Title: Danio rerio hspb2, heat shock protein, alpha-crystallin-related, b2

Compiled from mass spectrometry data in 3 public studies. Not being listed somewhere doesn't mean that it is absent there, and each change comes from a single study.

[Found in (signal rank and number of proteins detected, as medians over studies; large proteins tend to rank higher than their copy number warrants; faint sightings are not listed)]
* ventricle	no. 700 of 5000 (1 study)
* atrium	no. 1300 of 5300 (1 study)
* heart	no. 790 of 1200 (1 study)
* larval trunk	no. 3400 of 6800 (1 study)